== Drosophila melanogaster mt:ATPase8 (ATP synthase protein 8) [P84345] ==

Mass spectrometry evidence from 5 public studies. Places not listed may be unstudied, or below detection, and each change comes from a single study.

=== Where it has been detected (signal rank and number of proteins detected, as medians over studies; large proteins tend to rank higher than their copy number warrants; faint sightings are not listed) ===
- flight muscle: no. 290 of 2200 (1 study)
- head: no. 500 of 3800 (1 study)
- female reproductive tract: no. 530 of 1700 (1 study)
- testis: no. 2300 of 5700 (1 study)

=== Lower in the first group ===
- P. entomophila infection (16 h) vs uninfected, in dissected guts of adult male Drosophila melanogaster: 1.7x (n=5)
- P. entomophila infection (16 h) vs uninfected, in dissected guts of adult female Drosophila melanogaster: 1.6x (n=5)